Q6B411 (Lysozyme C, milk isozyme), Bos taurus

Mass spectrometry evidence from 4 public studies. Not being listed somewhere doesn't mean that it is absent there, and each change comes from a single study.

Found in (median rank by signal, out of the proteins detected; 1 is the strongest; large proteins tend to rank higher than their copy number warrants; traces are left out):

* rumen wall — rank 72 of 560 (1 study)
* cumulus cells — rank 360 of 2100 (1 study)
* liver — rank 220 of 720 (1 study)
* rumen epithelium — rank 570 of 3000 (1 study)
* kidney — rank 1300 of 5200 (1 study)